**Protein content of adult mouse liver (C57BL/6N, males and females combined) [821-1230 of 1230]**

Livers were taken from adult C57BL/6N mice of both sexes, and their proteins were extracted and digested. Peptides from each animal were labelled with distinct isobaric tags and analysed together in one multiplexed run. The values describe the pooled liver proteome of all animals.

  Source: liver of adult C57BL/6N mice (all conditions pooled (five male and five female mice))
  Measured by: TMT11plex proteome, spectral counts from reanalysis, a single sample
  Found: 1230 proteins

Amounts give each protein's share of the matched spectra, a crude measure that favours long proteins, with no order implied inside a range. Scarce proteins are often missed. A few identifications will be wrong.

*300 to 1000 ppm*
  Abcc2
  Acsm3
  Actr2
  Ak4
  Ap2b1
  Apob
  Aprt
  Arpc1b
  Arpc4
  Asgr1
  Atic
  Atp5mf
  Bsg
  Ccs
  Copb2
  Crybb3
  Cyp2b9
  Dpp3
  Echdc2
  Eif2s1
  Etnppl
  Farsb
  Fkbp2
  Gdi1
  Gmps
  Gsr
  Hdgf
  Hint2
  Hnrnpl
  Hrg
  Hsd17b12
  Iars2
  Idh3b
  Idh3g
  Lman2
  Lypla2
  Naxd
  Ndufa13
  Ppp1cb
  Prkar2a
  Psmd7
  Rab10
  Rpl18
  Rpl23a
  Rpl26
  Rplp2
  Rps14
  Scly
  Scpep1
  Sec22b
  Serpina1e
  Sqor
  Timm44
  Uqcrh
  Uqcrq

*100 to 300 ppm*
  A1cf
  Abca6
  Abce1
  Abhd11
  Acaa1a
  Acacb
  Acad9
  Acbd5
  Acot12
  Acot4
  Acot7
  Acsf3
  Actn1
  Adrm1
  Ahsa1
  Akr1c12
  Aldh16a1
  Amt
  Aox1
  Ap1g1
  Ap2m1
  Apoa2
  Arf6
  Arpc3
  Arpc5
  Asgr2
  Aspg
  Asph
  Atg3
  Atg7
  Atox1
  Atp5if1
  Atp5mk
  Auh
  B2m
  Blmh
  Bzw1
  C1qbp
  Ca5a
  Cald1
  Calu
  Capns1
  Capza2
  Capzb
  Cbr4
  Cdc42
  Cers2
  Cfl2
  Chchd3
  Clic1
  Clic4
  Clpp
  Clpx
  Clta
  Cnbp
  Cnn1
  Cnpy2
  Copg2
  Copz1
  Coq7
  Cotl1
  Cox6a1
  Cox7c
  Cpne3
  Cpq
  Creg1
  Cryba2
  Crybb1
  Crygc
  Csde1
  Cse1l
  Csrp1
  Cstb
  Ctnnb1
  Ctnnd1
  Ctsc
  Ctsh
  Ctsz
  Cyb5b
  Cyp2b10
  Cyp2c69
  Cyp39a1
  Cyp4a10
  Cyp4a12a
  Cyp51a1
  Cyp8b1
  Dap
  Dazap1
  Ddi2
  Ddx39b
  Ddx5
  Dglucy
  Dhcr24
  Dhcr7
  Dnaja2
  Dnaja3
  Dnajc3
  Dnm2
  Dtx3l
  Eci3
  Eefsec
  Egfr
  Ehd3
  Eif2s2
  Eif3b
  Eif3c
  Eif3e
  Eif3j1
  Eif4a2
  Eif4e
  Eif5
  Elob
  Endog
  Erp44
  Faah
  Fabp2
  Fads2
  Fahd2a
  Fam136a
  Fam162a
  Fdxr
  Fgb
  Fis1
  Fth1
  Ftl1
  G3bp1
  G3bp2
  G6pc1
  Gale
  Gars1
  Gart
  Gchfr
  Gck
  Gcn1
  Gcsh
  Gfm1
  Gimap4
  Glrx
  Glrx3
  Gnai2
  Gosr2
  Grn
  Gspt1
  Gsta1
  Gstm7
  H2bc4
  Hdhd2
  Hmgn5
  Hnrnpab
  Hnrnpc
  Hnrnph1
  Hnrnpm
  Hprt1
  Hsd17b6
  Hsd17b8
  Hsd3b4
  Hsd3b5
  Hsd3b7
  Hspg2
  Hykk
  Iars1
  Idnk
  Ido2
  Ifi47
  Ilk
  Ipo7
  Irgm1
  Isoc1
  Iyd
  Khsrp
  Kif13b
  Klk1b26
  Kng1
  Lamp2
  Lgals1
  Lgals9
  Lgmn
  Lipa
  Lpp
  Macrod1
  Mavs
  Mcee
  Mcts1
  Memo1
  Mgll
  Micos13
  Mif
  Mindy1
  Mix23
  Mlec
  Mpv17
  Mrc1
  Mrpl40
  Mrps30
  Mtatp8
  Mthfsl
  Mtnd4
  Mtnd5
  Mup17
  Mydgf
  Myl12b
  Myl6
  Naca
  Nap1l4
  Nat8f1
  Naxe
  Ncln
  Ndufa11
  Ndufa12
  Ndufa2
  Ndufa5
  Ndufa6
  Ndufb11
  Ndufb3
  Ndufb4
  Ndufb5
  Ndufb6
  Ndufb7
  Ndufb9
  Ndufc2
  Ndufs4
  Ndufs5
  Ndufs6
  Ndufs7
  Ndufv2
  Nfs1
  Nif3l1
  Nmt1
  Nomo1
  Nsfl1c
  Nucb1
  Nudt12
  Ociad1
  Oxsm
  Pafah1b2
  Pcyox1
  Pcyt1a
  Pdcd6ip
  Pdlim1
  Pdlim5
  Pfkfb1
  Pfkl
  Picalm
  Pigr
  Pitrm1
  Pmpca
  Pmpcb
  Pnpo
  Poldip2
  Pon3
  Ppp2ca
  Psmb2
  Psmb5
  Psmc6
  Psmd5
  Psmd8
  Ptma
  Ptms
  Pura
  Pxmp2
  Acyl-coenzyme A oxidase (Q8C168)
  Rab11b
  Rab18
  Rab2a
  Rab5c
  Rab7a
  Rac1
  Rbbp7
  Rdh11
  Rdh16f2
  Retsat
  Rpl34
  Rpl36
  Rpl36a
  Rpl37
  Rpl37a
  Rplp1
  Rps15
  Rps20
  Rps21
  Rps24
  Rps25
  Rps28
  Rps29
  Rsu1
  RTRAF
  S100a13
  Sacm1l
  Scarb1
  Scd1
  Scrn2
  Scrn3
  Sdhc
  Sdhd
  Sec13
  Sec16b
  Sec24c
  Sec24d
  Sec63
  Serpina1a
  Set
  Sfpq
  Sfxn2
  Sgpl1
  Slc25a4
  Slc2a2
  Slc38a3
  Slco1a4
  Slirp
  Sntb1
  Srp72
  Ssb
  Ssr3
  Ssr4
  Stard5
  Stoml2
  Tardbp
  Tfam
  Tfg
  Tgm1
  Timm13
  Timm8a1
  Tmed10
  Tmed5
  Tmed7
  Tmem205
  Tmt1a
  Tpp1
  Tpp2
  Tuba1a
  Tubb5
  Txnl1
  Txnrd2
  Ube2d2
  Ube2l3
  Ube2v1
  Ubr4
  Ufc1
  Ufm1
  Uggt1
  Ugt1a6b
  Ugt2b35
  Uqcr10
  Urod
  Vapb
  Vdac3
  Vkorc1
  Vps29
  Vwa5a
  Xpo1
  Yars1
  Ybx1
  Ywhab
  Ywhaq
  Zmpste24